# Rattus norvegicus Herc6 (HECT and RLD domain containing E3 ubiquitin protein ligase family member 6)

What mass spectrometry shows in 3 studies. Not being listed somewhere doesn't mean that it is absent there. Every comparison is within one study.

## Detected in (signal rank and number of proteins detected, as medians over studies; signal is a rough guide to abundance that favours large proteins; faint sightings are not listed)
* prostate: no. 2500 of 3900 (1 study)
* cultured neuronal cells: no. 3700 of 6300 (1 study)

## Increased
* NHE6 knockout vs wild type [hippocampus of 8.5-month-old male rats]: 1.3-fold (n=7)